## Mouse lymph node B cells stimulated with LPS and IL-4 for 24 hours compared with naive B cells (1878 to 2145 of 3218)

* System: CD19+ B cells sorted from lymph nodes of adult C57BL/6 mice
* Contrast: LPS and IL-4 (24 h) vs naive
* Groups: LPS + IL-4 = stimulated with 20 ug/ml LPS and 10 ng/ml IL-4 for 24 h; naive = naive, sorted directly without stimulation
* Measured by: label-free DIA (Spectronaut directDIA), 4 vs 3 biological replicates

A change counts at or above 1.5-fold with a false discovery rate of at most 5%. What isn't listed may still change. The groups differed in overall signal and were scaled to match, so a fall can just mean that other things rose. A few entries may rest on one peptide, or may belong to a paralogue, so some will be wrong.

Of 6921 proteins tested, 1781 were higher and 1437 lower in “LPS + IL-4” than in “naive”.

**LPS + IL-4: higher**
* Eif4a2 Eukaryotic initiation factor 4A-II | 2.2×, 4/4 agree
* R3hdm1 B9R3hdm1 protein | 2.2×, 4/4 agree
* Arpp19 cAMP-regulated phosphoprotein 19 | 2.2×, 4/4 agree
* Atpaf2 ATP synthase mitochondrial F1 complex assembly factor 2 | 2.2×, 4/4 agree
* Rpl3 Large ribosomal subunit protein uL3 | 2.2×, 4/4 agree
* Clpx ATP-dependent clpX-like chaperone, mitochondrial | 2.2×, 4/4 agree
* Tdrd3 Tudor domain-containing protein 3 | 2.2×, 4/4 agree
* Znf622 Cytoplasmic 60S subunit biogenesis factor ZNF622 | 2.2×, 4/4 agree
* Mrps7 Small ribosomal subunit protein uS7m | 2.2×, 4/4 agree
* Eif3l Eukaryotic translation initiation factor 3 subunit L | 2.2×, 4/4 agree
* Nudt19 Acyl-coenzyme A diphosphatase NUDT19 | 2.2×, 4/4 agree
* Eif3c Eukaryotic translation initiation factor 3 subunit C | 2.2×, 4/4 agree
* Mif Macrophage migration inhibitory factor | 2.2×, 4/4 agree
* Plac8 Placenta-specific gene 8 protein | 2.2×, 4/4 agree
* Fxr1 RNA-binding protein FXR1 | 2.2×, 4/4 agree
* Arrdc1 Arrestin domain-containing protein 1 | 2.2×, 4/4 agree
* Rpl22 Large ribosomal subunit protein eL22 | 2.2×, 4/4 agree
* Eif2s3x Eukaryotic translation initiation factor 2 subunit 3, X-linked | 2.2×, 4/4 agree
* Znf330 Zinc finger protein 330 | 2.2×, 4/4 agree
* Eif5b Eukaryotic translation initiation factor 5B | 2.2×, 4/4 agree
* Clasp1 CLIP-associating protein 1 | 2.2×, 4/4 agree
* Fam210b Protein FAM210B, mitochondrial | 2.2×, 4/4 agree
* Metap1 Methionine aminopeptidase 1 | 2.2×, 4/4 agree
* Dcakd Dephospho-CoA kinase domain-containing protein | 2.2×, 4/4 agree
* Pop1 Q8Processing of 1, ribonuclease P/MRP family, (S. cerevisiae) | 2.2×, 4/4 agree
* Wdr36 Q3WD repeat domain 36 | 2.2×, 4/4 agree
* Ogfod1 Prolyl 3-hydroxylase OGFOD1 | 2.2×, 4/4 agree
* Atrip ATR-interacting protein | 2.2×, 4/4 agree
* Tpt1 Translationally-controlled tumor protein | 2.2×, 4/4 agree
* Aars2 Alanine--tRNA ligase, mitochondrial | 2.2×, 4/4 agree
* Mapk8 Mitogen-activated protein kinase 8 | 2.2×, 4/4 agree
* Hax1 HCLS1-associated protein X-1 | 2.2×, 4/4 agree
* C2cd4a E9C2 calcium-dependent domain containing 4A | 2.2×, 4/4 agree
* Dhfr Dihydrofolate reductase | 2.2×, 4/4 agree
* Rps13 Small ribosomal subunit protein uS15 | 2.2×, 4/4 agree
* Mvp Major vault protein | 2.2×, 4/4 agree
* Smyd5 Protein-lysine N-trimethyltransferase SMYD5 | 2.2×, 4/4 agree
* Eif3h Eukaryotic translation initiation factor 3 subunit H | 2.2×, 4/4 agree
* Kpna3 Importin subunit alpha-4 | 2.2×, 4/4 agree
* Cetn3 Centrin-3 | 2.2×, 4/4 agree
* Gtpbp10 GTP-binding protein 10 | 2.2×, 4/4 agree
* Tmed8 Protein TMED8 | 2.2×, 4/4 agree
* Rps5 Small ribosomal subunit protein uS7 | 2.1×, 4/4 agree
* Gspt1 Eukaryotic peptide chain release factor GTP-binding subunit ERF3A | 2.1×, 4/4 agree
* Orc3 Origin recognition complex subunit 3 | 2.1×, 4/4 agree
* St6gal1 Beta-galactoside alpha-2,6-sialyltransferase 1 | 2.1×, 4/4 agree
* Gart Trifunctional purine biosynthetic protein adenosine-3 | 2.1×, 4/4 agree
* Bin3 Bridging integrator 3 | 2.1×, 3/3 agree
* Brwd3 Bromodomain and WD repeat-containing protein 3 | 2.1×, 4/4 agree
* Rps21 Small ribosomal subunit protein eS21 | 2.1×, 4/4 agree
* Larp4b La-related protein 4B | 2.1×, 4/4 agree
* Slc30a7 Zinc transporter 7 | 2.1×, 4/4 agree
* Cc2d1a Coiled-coil and C2 domain-containing protein 1A | 2.1×, 4/4 agree
* Spout1 28S rRNA (uridine-N(3))-methyltransferase | 2.1×, 4/4 agree
* Grap GRB2-related adapter protein | 2.1×, 4/4 agree
* Trim35 E3 ubiquitin-protein ligase TRIM35 | 2.1×, 4/4 agree
* Rps11 Small ribosomal subunit protein uS17 | 2.1×, 4/4 agree
* Aatf Protein AATF | 2.1×, 4/4 agree
* Selenos Selenoprotein S | 2.1×, 4/4 agree
* Usp10 Ubiquitin carboxyl-terminal hydrolase 10 | 2.1×, 4/4 agree
* Rpl30 Large ribosomal subunit protein eL30 | 2.1×, 4/4 agree
* Iqcb1 IQ calmodulin-binding motif-containing protein 1 | 2.1×, 4/4 agree
* Coq4 Ubiquinone biosynthesis protein COQ4 homolog, mitochondrial | 2.1×, 4/4 agree
* Hyou1 Hypoxia up-regulated protein 1 | 2.1×, 4/4 agree
* Rplp0 Large ribosomal subunit protein uL10 | 2.1×, 4/4 agree
* Mnat1 CDK-activating kinase assembly factor MAT1 | 2.1×, 4/4 agree
* Polr1f DNA-directed RNA polymerase I subunit RPA43 | 2.1×, 4/4 agree
* Kars1 Lysine--tRNA ligase | 2.1×, 4/4 agree
* Nmt1 Glycylpeptide N-tetradecanoyltransferase 1 | 2.1×, 4/4 agree
* Bcar3 Breast cancer anti-estrogen resistance protein 3 homolog | 2.1×, 4/4 agree
* Ssr2 Translocon-associated protein subunit beta | 2.1×, 4/4 agree
* Ell RNA polymerase II elongation factor ELL | 2.1×, 4/4 agree
* Fkbp4 Peptidyl-prolyl cis-trans isomerase FKBP4 | 2.1×, 4/4 agree
* Dusp12 Dual specificity protein phosphatase 12 | 2.1×, 4/4 agree
* Nomo1 BOS complex subunit NOMO1 | 2.1×, 4/4 agree
* Mafg Transcription factor MafG | 2.1×, 4/4 agree
* Asf1b Histone chaperone ASF1B | 2.1×, 4/4 agree
* Lnpk Endoplasmic reticulum junction formation protein lunapark | 2.1×, 4/4 agree
* Atxn2 Ataxin-2 | 2.1×, 4/4 agree
* Cant1 Soluble calcium-activated nucleotidase 1 | 2.1×, 4/4 agree
* Ppp4r3b Serine/threonine-protein phosphatase 4 regulatory subunit 3B | 2.1×, 4/4 agree
* Adar Double-stranded RNA-specific adenosine deaminase | 2.1×, 4/4 agree
* Polr1e DNA-directed RNA polymerase I subunit RPA49 | 2.1×, 4/4 agree
* Zdhhc3 Palmitoyltransferase ZDHHC3 | 2.1×, 4/4 agree
* Dhx37 Q6DEAH (Asp-Glu-Ala-His) box polypeptide 37 | 2.1×, 4/4 agree
* Ormdl2 ORM1-like protein 2 | 2.1×, 4/4 agree
* Crem cAMP-responsive element modulator | 2.1×, 4/4 agree
* Hspa8 Heat shock cognate 71 kDa protein | 2.1×, 4/4 agree
* Nsun5 28S rRNA (cytosine-C(5))-methyltransferase | 2.1×, 4/4 agree
* Rpl23 Large ribosomal subunit protein uL14 | 2.1×, 4/4 agree
* Rpl38 Large ribosomal subunit protein eL38 | 2.1×, 4/4 agree
* H2-DMb1 Class II histocompatibility antigen, M beta 1 chain | 2.1×, 4/4 agree
* Rpl21 Large ribosomal subunit protein eL21 | 2.1×, 4/4 agree
* Ppat Amidophosphoribosyltransferase | 2.1×, 4/4 agree
* Rpl8 Large ribosomal subunit protein uL2 | 2.1×, 4/4 agree
* Eif5a Eukaryotic translation initiation factor 5A-1 | 2.1×, 4/4 agree
* Poldip2 Polymerase delta-interacting protein 2 | 2.1×, 4/4 agree
* Rnf126 E3 ubiquitin-protein ligase RNF126 | 2.1×, 4/4 agree
* Ccnh Cyclin-H | 2.1×, 4/4 agree
* Eif3e Eukaryotic translation initiation factor 3 subunit E | 2.1×, 4/4 agree
* Stat4 Signal transducer and activator of transcription 4 | 2.1×, 4/4 agree
* Mrps18a Large ribosomal subunit protein mL66 | 2.1×, 4/4 agree
* Utp3 Something about silencing protein 10 | 2.1×, 4/4 agree
* Eif2a Eukaryotic translation initiation factor 2A | 2.1×, 4/4 agree
* Ube2o (E3-independent) E2 ubiquitin-conjugating enzyme UBE2O | 2.1×, 4/4 agree
* Mrps15 Small ribosomal subunit protein uS15m | 2.1×, 4/4 agree
* Cdk6 Cyclin-dependent kinase 6 | 2.1×, 4/4 agree
* Cop1 E3 ubiquitin-protein ligase COP1 | 2.1×, 4/4 agree
* Timm21 Mitochondrial import inner membrane translocase subunit Tim21 | 2.1×, 4/4 agree
* Dnase2 Deoxyribonuclease-2-alpha | 2.1×, 4/4 agree
* Yme1l1 ATP-dependent zinc metalloprotease YME1L1 | 2.1×, 4/4 agree
* Rps7 Small ribosomal subunit protein eS7 | 2.1×, 4/4 agree
* Rpl14 Large ribosomal subunit protein eL14 | 2.1×, 4/4 agree
* Mrps2 Small ribosomal subunit protein uS2m | 2.1×, 4/4 agree
* Dtx3l E3 ubiquitin-protein ligase DTX3L | 2.1×, 4/4 agree
* Ube2e1 Ubiquitin-conjugating enzyme E2 E1 | 2.1×, 4/4 agree
* Rps24 Small ribosomal subunit protein eS24 | 2.1×, 4/4 agree
* Wdr6 tRNA (34-2'-O)-methyltransferase regulator WDR6 | 2.1×, 4/4 agree
* Igtp Immunity-related GTPase family M protein 3 | 2.1×, 4/4 agree
* Lsm12 Protein LSM12 | 2.1×, 4/4 agree
* Crcp DNA-directed RNA polymerase III subunit RPC9 | 2.1×, 4/4 agree
* Uri1 Unconventional prefoldin RPB5 interactor | 2.1×, 4/4 agree
* Cdc27 Cell division cycle protein 27 homolog | 2.1×, 4/4 agree
* Rgp1 RAB6A-GEF complex partner protein 2 | 2.1×, 4/4 agree
* Pola2 DNA polymerase alpha subunit B | 2.1×, 4/4 agree
* Parp4 Protein mono-ADP-ribosyltransferase PARP4 | 2.1×, 4/4 agree
* Aimp2 Aminoacyl tRNA synthase complex-interacting multifunctional protein 2 | 2.1×, 4/4 agree
* Sfr1 Swi5-dependent recombination DNA repair protein 1 homolog | 2.1×, 4/4 agree
* Rtn4ip1 NAD(P)H oxidoreductase RTN4IP1, mitochondrial | 2.1×, 4/4 agree
* Rfx7 DNA-binding protein RFX7 | 2.1×, 4/4 agree
* Ccdc43 Coiled-coil domain-containing protein 43 | 2.1×, 4/4 agree
* Eprs1 Bifunctional glutamate/proline--tRNA ligase | 2.1×, 4/4 agree
* Nme1 Nucleoside diphosphate kinase A | 2.1×, 4/4 agree
* Snap23 Synaptosomal-associated protein 23 | 2×, 4/4 agree

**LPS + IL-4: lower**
* Znf865 Zinc finger protein 865 | 1.8×, 4/4 agree
* Lamtor1 Ragulator complex protein LAMTOR1 | 1.8×, 4/4 agree
* Ifit3 Interferon-induced protein with tetratricopeptide repeats 3 | 1.8×, 4/4 agree
* Sirt7 NAD-dependent protein deacetylase sirtuin-7 | 1.8×, 4/4 agree
* Arpc3 Actin-related protein 2/3 complex subunit 3 | 1.8×, 4/4 agree
* Dek Protein DEK | 1.8×, 4/4 agree
* Kmt2a Histone-lysine N-methyltransferase 2A | 1.8×, 4/4 agree
* Tomm40l Mitochondrial import receptor subunit TOM40B | 1.8×, 4/4 agree
* Tmem175 Endosomal/lysosomal proton channel TMEM175 | 1.8×, 4/4 agree
* Foxj2 Forkhead box protein J2 | 1.8×, 4/4 agree
* Ntpcr Cancer-related nucleoside-triphosphatase homolog | 1.8×, 4/4 agree
* Traf3ip3 TRAF3-interacting JNK-activating modulator | 1.8×, 4/4 agree
* Tpd52 Tumor protein D52 | 1.8×, 4/4 agree
* Rac1 Ras-related C3 botulinum toxin substrate 1 | 1.8×, 4/4 agree
* Macroh2a1 Core histone macro-H2A.1 | 1.8×, 4/4 agree
* Sh3bp1 SH3 domain-binding protein 1 | 1.8×, 4/4 agree
* Mbnl1 Muscleblind-like protein 1 | 1.8×, 4/4 agree
* Tom1l2 TOM1-like protein 2 | 1.8×, 4/4 agree
* Kif1c Kinesin-like protein KIF1C | 1.8×, 4/4 agree
* Coro7 Coronin-7 | 1.8×, 4/4 agree
* Ppm1e Protein phosphatase 1E | 1.8×, 4/4 agree
* Slc15a4 Solute carrier family 15 member 4 | 1.8×, 4/4 agree
* Gabpb2 GA-binding protein subunit beta-2 | 1.8×, 4/4 agree
* Ddx59 Probable ATP-dependent RNA helicase DDX59 | 1.8×, 4/4 agree
* Oxnad1 Oxidoreductase NAD-binding domain-containing protein 1 | 1.8×, 4/4 agree
* Gmeb2 Glucocorticoid modulatory element-binding protein 2 | 1.8×, 4/4 agree
* Uimc1 BRCA1-A complex subunit RAP80 | 1.8×, 4/4 agree
* Hcfc2 Host cell factor 2 | 1.8×, 4/4 agree
* Prkce Protein kinase C epsilon type | 1.8×, 4/4 agree
* Saal1 Protein SAAL1 | 1.8×, 4/4 agree
* Arap1 Arf-GAP with Rho-GAP domain, ANK repeat and PH domain-containing protein 1 | 1.8×, 4/4 agree
* Selenof Selenoprotein F | 1.8×, 4/4 agree
* Top2b DNA topoisomerase 2-beta | 1.8×, 4/4 agree
* Nudt8 Mitochondrial coenzyme A diphosphatase NUDT8 | 1.8×, 4/4 agree
* Arhgap25 Rho GTPase-activating protein 25 | 1.8×, 4/4 agree
* Rmdn1 Regulator of microtubule dynamics protein 1 | 1.8×, 4/4 agree
* Mtss1 Protein MTSS 1 | 1.8×, 4/4 agree
* Acot9 Acyl-coenzyme A thioesterase 9, mitochondrial | 1.8×, 4/4 agree
* Q9CQ90 Uncharacterized protein C9orf85 homolog | 1.8×, 4/4 agree
* Aff3 AF4/FMR2 family member 3 | 1.8×, 4/4 agree
* Gatb Glutamyl-tRNA(Gln) amidotransferase subunit B, mitochondrial | 1.8×, 4/4 agree
* Ptpn6 Tyrosine-protein phosphatase non-receptor type 6 | 1.8×, 4/4 agree
* Oard1 ADP-ribose glycohydrolase OARD1 | 1.8×, 4/4 agree
* Tmem63a Mechanosensitive cation channel TMEM63A | 1.8×, 4/4 agree
* Bpnt1 3'(2'),5'-bisphosphate nucleotidase 1 | 1.8×, 4/4 agree
* Mapk14 Mitogen-activated protein kinase 14 | 1.8×, 4/4 agree
* Vwa5a von Willebrand factor A domain-containing protein 5A | 1.8×, 4/4 agree
* Tubgcp2 Gamma-tubulin complex component 2 | 1.8×, 4/4 agree
* Pnkp Bifunctional polynucleotide phosphatase/kinase | 1.8×, 4/4 agree
* Ramac RNA guanine-N7 methyltransferase activating subunit | 1.8×, 4/4 agree
* Zfyve27 Protrudin | 1.8×, 4/4 agree
* Twf2 Twinfilin-2 | 1.8×, 4/4 agree
* Gtpbp3 5-taurinomethyluridine-[tRNA] synthase subunit GTPB3, mitochondrial | 1.8×, 4/4 agree
* Gnpda2 Glucosamine-6-phosphate deaminase 2 | 1.8×, 4/4 agree
* Rfx5 DNA-binding protein Rfx5 | 1.8×, 4/4 agree
* Ptpn7 Tyrosine-protein phosphatase non-receptor type 7 | 1.8×, 4/4 agree
* Srd5a3 Polyprenal reductase | 1.8×, 4/4 agree
* Pds5b Sister chromatid cohesion protein PDS5 homolog B | 1.8×, 4/4 agree
* Bin2 Bridging integrator 2 | 1.8×, 4/4 agree
* Banf1 Barrier-to-autointegration factor | 1.8×, 4/4 agree
* Dusp3 Dual specificity protein phosphatase 3 | 1.8×, 4/4 agree
* Mppe1 Metallophosphoesterase 1 | 1.8×, 4/4 agree
* Tpk1 Thiamine pyrophosphokinase 1 | 1.8×, 4/4 agree
* Gdpgp1 GDP-D-glucose phosphorylase 1 | 1.8×, 4/4 agree
* Nipsnap2 Protein NipSnap homolog 2 | 1.8×, 4/4 agree
* Ttc7a Tetratricopeptide repeat protein 7A | 1.8×, 4/4 agree
* Tsc22d4 TSC22 domain family protein 4 | 1.8×, 4/4 agree
* Dpysl2 Dihydropyrimidinase-related protein 2 | 1.8×, 4/4 agree
* Rfx1 MHC class II regulatory factor RFX1 | 1.8×, 4/4 agree
* Zzef1 Zinc finger ZZ-type and EF-hand domain-containing protein 1 | 1.8×, 4/4 agree
* Ptpn12 Tyrosine-protein phosphatase non-receptor type 12 | 1.8×, 4/4 agree
* Plekha1 Pleckstrin homology domain-containing family A member 1 | 1.8×, 4/4 agree
* Idh1 Isocitrate dehydrogenase [NADP] cytoplasmic | 1.8×, 4/4 agree
* Hmgcl Hydroxymethylglutaryl-CoA lyase, mitochondrial | 1.8×, 4/4 agree
* Cnn3 Calponin-3 | 1.8×, 4/4 agree
* Mapk11 Mitogen-activated protein kinase 11 | 1.8×, 4/4 agree
* Mcrs1 Microspherule protein 1 | 1.8×, 4/4 agree
* Stx7 Syntaxin-7 | 1.8×, 4/4 agree
* Tubgcp3 Gamma-tubulin complex component 3 | 1.8×, 4/4 agree
* Mcu Calcium uniporter protein, mitochondrial | 1.8×, 4/4 agree
* Anxa2 Annexin A2 | 1.8×, 4/4 agree
* Zc3h4 Zinc finger CCCH domain-containing protein 4 | 1.8×, 4/4 agree
* Srf Serum response factor | 1.8×, 3/3 agree
* Nanp N-acylneuraminate-9-phosphatase | 1.8×, 4/4 agree
* Phospho2 Pyridoxal phosphate phosphatase PHOSPHO2 | 1.8×, 4/4 agree
* Vps39 Vam6/Vps39-like protein | 1.8×, 4/4 agree
* Lpcat1 Lysophosphatidylcholine acyltransferase 1 | 1.8×, 4/4 agree
* F8a1 40-kDa huntingtin-associated protein | 1.8×, 4/4 agree
* Hexa Beta-hexosaminidase subunit alpha | 1.8×, 4/4 agree
* Numa1 Nuclear mitotic apparatus protein 1 | 1.8×, 4/4 agree
* Dpp7 Dipeptidyl peptidase 2 | 1.8×, 4/4 agree
* Rapgef1 A0A5F8Rap guanine nucleotide exchange factor (GEF) 1 | 1.8×, 4/4 agree
* Ifi203 Interferon-activable protein 203 | 1.8×, 4/4 agree
* Cstf2t Cleavage stimulation factor subunit 2 tau variant | 1.8×, 4/4 agree
* Scaf4 SR-related and CTD-associated factor 4 | 1.8×, 4/4 agree
* Pip4k2b Phosphatidylinositol 5-phosphate 4-kinase type-2 beta | 1.8×, 4/4 agree
* Rubcn Run domain Beclin-1-interacting and cysteine-rich domain-containing protein | 1.8×, 4/4 agree
* Crbn Protein cereblon | 1.8×, 4/4 agree
* Ilkap Integrin-linked kinase-associated serine/threonine phosphatase 2C | 1.8×, 4/4 agree
* Ccm2 Cerebral cavernous malformations protein 2 homolog | 1.8×, 4/4 agree
* Pacc1 Proton-activated chloride channel | 1.8×, 4/4 agree
* Asap1 Arf-GAP with SH3 domain, ANK repeat and PH domain-containing protein 1 | 1.8×, 4/4 agree
* Ptpa Serine/threonine-protein phosphatase 2A activator | 1.8×, 4/4 agree
* Lrch1 Leucine-rich repeat and calponin homology domain-containing protein 1 | 1.8×, 4/4 agree
* Arhgef1 Rho guanine nucleotide exchange factor 1 | 1.8×, 4/4 agree
* Cast Calpastatin | 1.8×, 4/4 agree
* Atp2a3 Sarcoplasmic/endoplasmic reticulum calcium ATPase 3 | 1.8×, 4/4 agree
* Akr1b1 Aldo-keto reductase family 1 member B1 | 1.7×, 4/4 agree
* Tango2 Transport and Golgi organization 2 homolog | 1.7×, 4/4 agree
* Thap11 THAP domain-containing protein 11 | 1.7×, 4/4 agree
* Jmjd7 Bifunctional peptidase and (3S)-lysyl hydroxylase Jmjd7 | 1.7×, 4/4 agree
* Rab4b Ras-related protein Rab-4B | 1.7×, 4/4 agree
* Hycc1 Hyccin | 1.7×, 4/4 agree
* Gnpda1 Glucosamine-6-phosphate deaminase 1 | 1.7×, 4/4 agree
* Ing1 Inhibitor of growth protein 1 | 1.7×, 4/4 agree
* Dazap1 DAZ-associated protein 1 | 1.7×, 4/4 agree
* Cstb Cystatin-B | 1.7×, 4/4 agree
* Ankrd44 Serine/threonine-protein phosphatase 6 regulatory ankyrin repeat subunit B | 1.7×, 4/4 agree
* Slc25a11 Mitochondrial 2-oxoglutarate/malate carrier protein | 1.7×, 4/4 agree
* Akr7a2 Aflatoxin B1 aldehyde reductase member 2 | 1.7×, 4/4 agree
* Rif1 Telomere-associated protein RIF1 | 1.7×, 4/4 agree
* Gyg1 Glycogenin-1 | 1.7×, 4/4 agree
* Tsc1 Hamartin | 1.7×, 4/4 agree
* Lmbrd1 Lysosomal cobalamin transport escort protein LMBD1 | 1.7×, 4/4 agree
* Nprl3 GATOR1 complex protein NPRL3 | 1.7×, 4/4 agree
* Park7 Parkinson disease protein 7 homolog | 1.7×, 4/4 agree
* Rida 2-iminobutanoate/2-iminopropanoate deaminase | 1.7×, 4/4 agree
* Nrm Nurim | 1.7×, 4/4 agree
* Taf9 Transcription initiation factor TFIID subunit 9 | 1.7×, 4/4 agree
* Vamp4 Vesicle-associated membrane protein 4 | 1.7×, 4/4 agree
* Rprd1a Regulation of nuclear pre-mRNA domain-containing protein 1A | 1.7×, 4/4 agree
* Nit1 Deaminated glutathione amidase | 1.7×, 4/4 agree
* Dnajc9 DnaJ homolog subfamily C member 9 | 1.7×, 4/4 agree
* Cenpc Centromere protein C | 1.7×, 4/4 agree